Title: CYFIP1 Cytoplasmic FMR1-interacting protein, Gallus gallus [E1BW56]

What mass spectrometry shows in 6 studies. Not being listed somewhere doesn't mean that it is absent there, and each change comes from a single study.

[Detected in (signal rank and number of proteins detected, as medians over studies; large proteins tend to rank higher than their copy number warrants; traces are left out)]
* brain — #510 of 6300 (1 study)
* midbrain — #1300 of 5800 (1 study)
* chondrogenic micromass culture — #1400 of 5900 (1 study)
* embryonic fibroblasts — #1000 of 2300 (1 study)
* liver — #1800 of 5300 (1 study)
* bursa of Fabricius (Gallus gallus with Reticuloendotheliosis virus) — #2400 of 5600 (1 study)

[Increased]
* day 15 vs day 1 of chondrogenic culture — chondrogenic micromass cultures from chicken embryonic limb bud chondroprogenitor cells — 1.5-fold (n=3)